== SAUSA300_1466 – 2-oxoisovalerate dehydrogenase subunit alpha, Staphylococcus aureus ==

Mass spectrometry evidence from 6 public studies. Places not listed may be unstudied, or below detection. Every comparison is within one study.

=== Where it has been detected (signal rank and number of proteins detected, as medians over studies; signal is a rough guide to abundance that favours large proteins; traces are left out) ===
- cultured cells	#630 of 1400 (6 studies, 420 to 860)

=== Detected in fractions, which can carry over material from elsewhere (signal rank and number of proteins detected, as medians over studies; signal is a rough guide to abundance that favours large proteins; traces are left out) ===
- cultured cells, culture medium	#380 of 1400 (1 study)

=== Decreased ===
- Staphylococcus aureus JE2 (MRSA) cultures grown on agar; growth in milk vs growth on BHI: 1.9x (n=5)
- Staphylococcus aureus JE2 (MRSA) cultures grown on agar; growth in milk vs growth on bovine serum: 2.4x (n=5)